**Glycerol 1-phosphate**

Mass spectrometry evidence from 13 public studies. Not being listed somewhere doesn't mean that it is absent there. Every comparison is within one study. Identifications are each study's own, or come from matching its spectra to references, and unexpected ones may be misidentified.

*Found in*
  blood plasma (Homo sapiens)	2 studies
  skeletal muscle (Bos taurus)	1 study
  biceps femoris muscle (Canis lupus familiaris)	1 study
  long digital extensor muscle (Canis lupus familiaris)	1 study
  embryo (Danio rerio)	1 study
  cultured cells (Haemophilus influenzae)	1 study
  red blood cells (Homo sapiens)	1 study
  red blood cells (Homo sapiens with Babesia divergens)	1 study
  pupa (Megachile rotundata)	1 study
  brain (Mesocricetus auratus)	1 study
  feces (Mus musculus)	1 study
  hippocampus (Mus musculus)	1 study
  cortex (Mus musculus)	1 study
  dorsal vagal complex (Mus musculus)	1 study
  blood plasma (Mus musculus)	1 study
  brain (Mus musculus)	1 study
  liver (Mus musculus)	1 study
  jejunum (Sus scrofa)	1 study

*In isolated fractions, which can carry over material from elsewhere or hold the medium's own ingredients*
  erythrocyte culture medium, culture medium (Homo sapiens with Babesia divergens)	1 study
  HL-1 cells, culture medium (Mus musculus)	1 study

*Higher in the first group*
  Babesia divergens infection vs uninfected — culture supernatant of human A+ erythrocyte cultures — 32x (n=4)

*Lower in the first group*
  streptozotocin-induced type 1 diabetes vs vehicle — cortex of microwave-fixed adult mice — 1.6x (n=7)